== Mus musculus Camp, Cathelicidin antimicrobial peptide [P51437] ==

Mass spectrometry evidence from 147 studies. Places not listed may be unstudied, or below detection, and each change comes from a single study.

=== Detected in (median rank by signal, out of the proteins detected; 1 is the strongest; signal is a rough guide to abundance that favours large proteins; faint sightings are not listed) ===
blood myeloid cells  no. 32 of 6000 (1 study)
forearm bone  no. 79 of 6400 (1 study)
pelvis  no. 86 of 6100 (1 study)
lung neutrophils  no. 74 of 4000 (2 studies, 40 to 110)
bone marrow  no. 62 of 2600 (5 studies, 23 to 570)
lineage-negative bone marrow cells  no. 110 of 4000 (1 study)
bone marrow neutrophils  no. 120 of 3700 (4 studies, 5 to 330)
saliva  no. 110 of 2700 (1 study)
Hoxb8-derived neutrophils  no. 130 of 3900 (1 study)
calvaria  no. 150 of 4600 (1 study)
femur  no. 140 of 3700 (2 studies, 73 to 200)
bone marrow stromal cells  no. 82 of 800 (1 study)
monocytic MDSCs  no. 130 of 1900 (1 study)
oral lavage  no. 50 of 200 (1 study)
myeloid-derived suppressor cells  no. 75 of 340 (1 study)
bronchoalveolar lavage fluid  no. 150 of 1300 (2 studies, 120 to 190)
splenic red pulp macrophages  no. 440 of 6400 (1 study)
cochlea  no. 240 of 1300 (1 study)
synovial fluid  no. 330 of 2000 (1 study)
urine  no. 180 of 610 (5 studies, 120 to 240)
blood serum  no. 310 of 840 (3 studies, 250 to 470)
spleen  no. 980 of 6100 (13 studies, middle half 620 to 1700)
preosteoclasts  no. 960 of 5600 (1 study)
cecal contents (microbial community with Mus musculus)  no. 640 of 1800 (1 study)
blood plasma  no. 500 of 950 (4 studies, 400 to 1100)
bone marrow-derived dendritic cells  no. 1000 of 3200 (1 study)
pancreatic ductal adenocarcinoma xenograft (Homo sapiens with Mus musculus)  no. 1000 of 2800 (1 study)
lung  no. 1500 of 5400 (20 studies, middle half 920 to 2200)
brain endothelial cells  no. 1900 of 5500 (3 studies, 760 to 4500)
fetal liver HSPCs  no. 1500 of 3300 (1 study)
heart infarct border zone  no. 1500 of 2900 (1 study)
peripheral nerve  no. 1700 of 2900 (1 study)
microglia  no. 2500 of 6100 (4 studies, 1700 to 3300)
cortical GFP-negative cells  no. 2000 of 3900 (2 studies, 1300 to 2800)
glomerulus  no. 2900 of 7400 (2 studies, 1400 to 4400)
skeletal muscle  no. 2700 of 6100 (2 studies, 2100 to 3300)
liver  no. 2700 of 6100 (20 studies, middle half 2000 to 3500)
spinal cord macrophages  no. 3200 of 8400 (1 study)
leukemia stem cells  no. 2800 of 6100 (2 studies, 560 to 5000)
left ventricle  no. 2500 of 4800 (1 study)
lung tumor  no. 2900 of 5000 (2 studies, 2800 to 3000)
colon  no. 4100 of 8800 (3 studies, 720 to 4400)
bone marrow pro/pre-B cells  no. 2800 of 4200 (1 study)
right ventricle  no. 3100 of 4900 (1 study)
diaphragm  no. 3800 of 6100 (1 study)
colon epithelium (Mus musculus with Citrobacter rodentium)  no. 3900 of 6300 (1 study)
AML cells  no. 3700 of 5600 (1 study)
colon epithelial cells  no. 4400 of 6800 (3 studies, 2700 to 4500)
CD4+ T cells  no. 4600 of 7100 (1 study)
blood progenitor cells  no. 5000 of 8300 (1 study)
neuroblastoma tumor  no. 5000 of 8200 (2 studies, 3100 to 6900)
dorsal root ganglion  no. 5100 of 7900 (3 studies, 1400 to 5500)
pancreas  no. 5400 of 7900 (1 study)
thoracic aorta  no. 5500 of 7900 (1 study)

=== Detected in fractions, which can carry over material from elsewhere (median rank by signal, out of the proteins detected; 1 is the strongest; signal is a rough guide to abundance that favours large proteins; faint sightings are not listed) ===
blood serum, depleted of abundant proteins  no. 21 of 1700 (2 studies, 16 to 26)
bone marrow neutrophils, neutrophil extracellular traps (Mus musculus with SFTS virus)  no. 140 of 4200 (1 study)
blood plasma, VLDL  no. 37 of 240 (1 study)
bone marrow neutrophils, neutrophil extracellular traps  no. 180 of 4600 (1 study)
blood serum, LDL  no. 69 of 400 (1 study)
blood serum, chylomicrons  no. 62 of 320 (1 study)
mast cell intracellular traps, secretome  no. 94 of 440 (1 study)
blood plasma, extracellular vesicles  no. 180 of 1500 (3 studies, 170 to 270)
bone marrow c-Kit+ cells, culture medium  no. 170 of 1000 (1 study)
bone marrow, membranes  no. 690 of 8500 (1 study)
lung, soluble fraction  no. 500 of 1900 (1 study)
bone marrow, cytoplasm  no. 1600 of 7300 (1 study)

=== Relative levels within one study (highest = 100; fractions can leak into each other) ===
lung 100, spleen 49
bone marrow 100, lung 16, spleen 14

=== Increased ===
LPS (4 h) vs saline [aorta of C57BL/6J mice]: 5.5× (n=3)
LPS (48 h) vs unchallenged, wild type mice [bronchoalveolar lavage fluid of mice]: 17×
LPS (48 h) vs unchallenged, mannose receptor knockout mice [bronchoalveolar lavage fluid of mice]: 22×
wild-type C. rodentium-attached cells (6 dpi) vs uninfected [EpCAM+ colonic epithelial cells sorted from distal colon of C57BL/6 mice]: 3.6× (n=3)
CRM12 C. rodentium-attached cells (6 dpi) vs uninfected [EpCAM+ colonic epithelial cells sorted from distal colon of C57BL/6 mice]: 1.6× (n=3)
treated vs untreated [distal colon of mice]: quantified only in distal colon treated (n=8)
Hpb infection (day 14) vs naive, in mast cell ST2 cKO mice [duodenum of adult MCPT5Cre x ST2f/f mast cell ST2 conditional knockout mice]: quantified only in cKO infected (n=4)
RDEB vs wild type, 3-4 weeks old [forepaws of mice]: 6.1× (n=3)
day 4 neutrophils vs day 0 progenitors, control cells [neutrophils differentiated from mouse Hoxb8 cells for 4 days vs mouse Hoxb8 cell-derived progenitors, before differentiation]: quantified only in d4 control (n=3)
Stard7 intestinal epithelial knockout vs Stard7 floxed control, in Apc+/Min mice [intestinal crypts from 100-day-old Apc+/Min mice]: 14× (n=5)
wild-type Citrobacter rodentium infection vs uninfected [intestinal epithelial cells isolated from the colon of mice]: 30× (n=2)
Slc6a6 (TauT) knockout vs wild type [Lin-negative leukemia stem cells sorted from spleens of leukemic mice]: 11× (n=5)
CDAHFD vs regular chow [liver of mice]: 5.1× (n=6)
CCl4 vs olive oil control [liver of male C57BL/6 mice]: 1.7× (n=3)
hepatocyte Tsc1 knockout with RagA GTP vs wild type [livers of adult female mice after 24 h fasting]: 2.8× (n=4)
advanced NASH (fibrotic) vs normal [liver of mice]: 2.8× (n=8)
high-fat diet vs regular chow diet, 6 months [liver of Ldlr-deficient mice]: 1.6× (n=6)
LPS vs saline control [lung of adult male C57BL/6 mice]: 6.9× (n=3)
LPS plus insulin vs saline control [lung of adult male C57BL/6 mice]: 4.3× (n=3)
4T1 tumor-bearing sham-irradiated vs non-tumor-bearing control [lungs of adult female Balb/c mice]: 6.3× (n=4)
Bothrops jararaca venom (3 h) vs saline [lung of mice]: 4.5× (n=6)
monocytic MDSC vs TAM [purified monocytic myeloid-derived suppressor cells differentiated ex vivo from bone marrow of C57BL/6 mice vs ex vivo differentiated bone marrow-derived myeloid cells of C57BL/6 mice cultured in B16F0-MCSF conditioned medium]: 22× (n=3)
cerulein-induced acute pancreatitis vs sham [pancreas of mice]: 12× (n=6)
treated vs untreated [proximal colon of mice]: quantified only in proximal colon treated (n=8)
Pkp2 conditional knockout vs control [right ventricle of mice]: 2.3× (n=5)
imiquimod with vehicle gel vs vehicle gel only [back skin of adult mice]: quantified only in IMQ + vehicle (n=6)
spinal cord injury (1 day) vs sham [spinal cord of mice]: quantified only in DPI-1 (n=3)
spinal cord injury (28 days) vs sham [spinal cord of mice]: quantified only in DPI-28 (n=3)

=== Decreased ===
GATA-2 -77 enhancer mutant vs wild type [FACS-sorted blood progenitor cells from mice]: 26× (n=3)
methyl beta-cyclodextrin (24 h) vs vehicle [membrane fraction of bone marrow cells from INR leukemic mice cultured ex vivo]: 3.8× (n=3)
4 weeks vs 1 week of age [liver of C57BL/6J mice]: 9× (n=10)
lanifibranor (30 mg/kg, 21 days) vs vehicle [liver of female Lal-/- (lysosomal acid lipase-deficient) mice]: 2.8× (n=4)
bleomycin (21 days) vs PBS, in wild type [lung of adult C57BL/6J mice]: 1.4× (n=3)
APP NL-G-F knock-in vs wild type, 12 months old [CD11b-positive microglia isolated from cerebrum of mice]: 3.6× (n=3)
24 h 2D culture of primary hepatocytes vs whole liver [primary hepatocytes isolated from liver of adult male C57BL/6NTac mice and 2D-cultured vs liver of adult male C57BL/6NTac mice]: quantified only in Liver (n=8)
chronic hypoxia vs standard chow diet (normoxia) [right ventricle of adult mice]: quantified only in RV chow (n=4)
zileuton vs vehicle gel, both with imiquimod [back skin of adult mice]: 9.4× (n=6)
cligosiban vs vehicle gel, both with imiquimod [back skin of adult mice]: 17× (n=6)
anti-IL-17RA antibody vs vehicle gel, both with imiquimod [back skin of adult mice]: 11× (n=6)

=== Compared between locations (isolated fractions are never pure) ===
isolated brain endothelial cells vs full brain tissue [Mus musculus]: 3.5× higher (n=4)
GFP-positive interneurons vs GFP-negative cells, both from sham mice [Mus musculus]: quantified only in Sham GFP- (n=6)
lung vs kidney [Mus musculus]: quantified only in lung (n=3)
thymus vs spleen [Mus musculus]: quantified only in spleen (n=3)